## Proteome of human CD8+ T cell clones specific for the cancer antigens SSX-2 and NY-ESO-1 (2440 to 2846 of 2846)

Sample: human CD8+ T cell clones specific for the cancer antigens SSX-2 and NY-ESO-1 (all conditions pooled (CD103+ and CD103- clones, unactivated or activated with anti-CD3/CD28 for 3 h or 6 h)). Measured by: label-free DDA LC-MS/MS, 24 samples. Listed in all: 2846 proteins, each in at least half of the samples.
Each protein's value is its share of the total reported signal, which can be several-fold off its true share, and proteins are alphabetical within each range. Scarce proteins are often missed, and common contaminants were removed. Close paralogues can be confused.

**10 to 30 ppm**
* ABCB7
* ACSF3
* AKAP8
* ALDH3A2
* APAF1
* ARHGAP17
* ASL
* ATG5
* ATG7
* ATP5PF
* ATP6V1G1
* AUH
* AZGP1
* C2CD5
* CARMIL2
* CDK5
* CHMP4A
* CLIP1
* CWC15
* CYLD
* CYTH1
* DERA
* DHRS1
* DIDO1
* DRG2
* EEFSEC
* EPB42
* ERLIN2/ERLIN1
* ETS1
* EXOC4
* EXOSC4
* FLAD1
* FLI1
* GCLM
* GIT1
* GLA
* GNL1
* GNLY
* GPAA1
* H1-3
* HARS2
* HBS1L
* HIF1AN
* HIP1R
* HSP90AA4P
* HSPA13
* HTT
* IK
* IMPDH1
* INF2
* INTS4
* ITPR3
* L2HGDH
* LAIR1
* LCLAT1
* LCMT1
* LGALS8
* MFAP1
* MFN2
* MGST2
* MMS19
* MRPL44
* MRPL9
* MRPS35
* MTHFD2
* MTMR1
* MYO1E
* NELFCD
* NFS1
* NIBAN2
* NIT1
* NUCB1
* NUP133
* ORC5
* PAK1
* PARP10
* PAXBP1
* PFDN2
* PNO1
* PON2
* PPP3CC
* PPWD1
* PRKCH
* QNG1
* RAB22A/RAB31
* RAB39B
* RABEP1
* RASA2
* RASA3
* RCN2
* RGS14
* RGS3
* RHEB
* RIOX2
* RNF20
* RPS4Y1
* RRM1
* RSL1D1
* SAP30BP
* SCPEP1
* SCRIB/LRRC1
* SETD3
* SH2D2A
* SIRT2
* SKIC2
* SLC35E1
* SLC4A1AP
* SNX5
* SPAG9
* SQSTM1
* STAP1
* SUMF2
* SYTL1
* TASOR
* TRMT1L
* TUBGCP3
* VBP1
* VPS33B
* WDR91
* YTHDF2

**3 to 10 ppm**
* ABAT
* ABCB1
* ABHD12
* ACSF2
* ACSL1
* ACSL6
* ACTA2/ACTG2
* ACTBL2
* AFAP1L2
* AFG2A
* AGFG2
* ALDH1B1
* ALG10B
* ANKRD13A
* ANTXR2
* APOOL
* APPL1
* ARAP1
* ARFGEF1
* ARFGEF2
* ARG1
* ARG2
* ARHGAP35
* ARID2
* ASCC1
* ATP11B
* ATP12A
* ATP2B1
* ATP6V0D1
* ATRX
* ATXN10
* BAZ1A
* BRIX1
* CAPN7
* CAPN8
* CARD16
* CCDC86
* CDK7
* CDK9
* CLASP1
* CLASP2
* CLTB
* CNOT6L/CNOT6
* CNOT7
* CNOT9
* COMMD4
* CTDP1
* CTNNBL1
* DAP3
* DENND4C
* DGAT1
* DIMT1
* DNAJC2
* ELOVL1
* ELP3
* EP400
* ERBIN
* ERN1
* EXOC2
* EXOSC5
* EXOSC8
* FCHSD1
* FHIP2A
* FHOD1
* FTSJ3
* GALE
* GALNT2
* GAR1
* GNA13
* GNAO1
* GOLGA2
* GOLPH3/GOLPH3L
* GSTZ1
* GTF2H1
* GTF3C4
* HDAC3
* HDHD3
* HECTD3
* HLA-DQB1
* HMGN3
* HOOK3
* HPGD
* HSD17B8
* IBA57
* IDI1
* IKZF2
* IL32
* INTS13
* INTS7
* INTS9
* IRF3
* IRF9
* JAK3
* JMJD7
* KANK2
* KAT7
* KIF21A
* KRAS
* LPCAT1
* LRRC40
* LSS
* LTN1
* LUC7L
* MAN2A1
* MAP7D1
* MAPKAPK2
* MCMBP
* MEN1
* METAP2
* MGMT
* MIA3
* MNAT1
* MON2
* MRPL38
* MRPS27
* MRTO4
* MTA1
* MVD
* MX2
* NAA16
* NAGLU
* NBAS
* NCBP3
* NEU1
* NFKBIB
* NHLRC2
* NLRC3
* NOMO1
* NOP9
* NR4A3
* NRDC
* NT5C3A
* NUDCD3
* NUP188
* NUP88
* OGT
* Immunoglobulin kappa light chain (P0DOX7)
* PARP12
* PBRM1
* PCID2
* PCIF1
* PDCL
* PDHX
* PES1
* PEX14
* PFKM
* PGM2L1
* PIK3CG
* PKP1
* PLD3
* PLXNB2
* PNPLA6
* POLR2A
* POLR2E
* POTEE/POTEI/POTEJ
* PPCS
* PPP1R21
* PPP2R5E
* PPP6R2
* PRRC2C
* PSMD10
* PTER
* PTGER2
* PTGS2/PTGS1
* PTPN22
* PTPN23
* RAB6D
* RASA1
* RBM27
* RDH10
* RFC1
* RFC5
* RFT1
* RGS10
* RHOT2/RHOT1
* RMDN3
* RNASEH2B
* RNF31
* RNF40
* RPAP3
* SAP130
* SATB1
* SCAF11
* SCAF8
* SCCPDH
* SCO1
* SHOC2
* SIPA1
* SLAMF7
* SLC1A4
* SLC25A40
* SLC30A7
* SLC4A2
* SLC7A6
* SLC9A9
* SMAP1
* SMARCC1
* SNCA
* SPTLC2
* SRPK2/SRPK1
* STAG1
* STARD9/KIF1C
* STX11
* STX5
* SYNRG
* TAB2
* TBC1D1
* TBCA
* TBCE
* TEX10
* TGOLN2
* THOC6
* TMEM214
* TMEM87A
* TNIK
* TRAFD1
* TRAPPC3
* TRIM56
* TUBB4A
* TUBGCP2
* UAP1L1/UAP1
* UBE2O
* UBE3C
* UBXN4
* UIMC1
* USF2/USF1
* USP11
* VAC14
* VCPIP1
* VIRMA
* VPS35L
* VPS36
* VPS41
* VPS4A
* VTA1
* VWA8
* WDR33
* XCL2
* XPO6

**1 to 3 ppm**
* AGO1
* ATAD1
* BZW2
* CALHM2
* CDK13
* CHMP7
* CRTAM
* CRYBG1
* CTCFL
* DIABLO
* ENO3
* FAM98A
* GATAD2A
* GPR183
* GTF3C3
* HMGN4
* ITPR1
* LGALS7
* LYN
* MED1
* MICAL3
* MYH14
* MYO1D
* N4BP1
* NCDN
* NEDD9
* NR4A2
* RAB3GAP2
* RBBP6
* RDX
* RHOC
* SLC25A13
* SLC50A1
* TEP1
* TOP2A
* TWF1
* TXLNA
* XPO4

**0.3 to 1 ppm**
* DCAF1
* GSDMA
* HDDC2
* KRT7
* PHEX
* SFN
* SPTBN4
* UBQLN4
* ZG16B

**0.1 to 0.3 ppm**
* KIF1B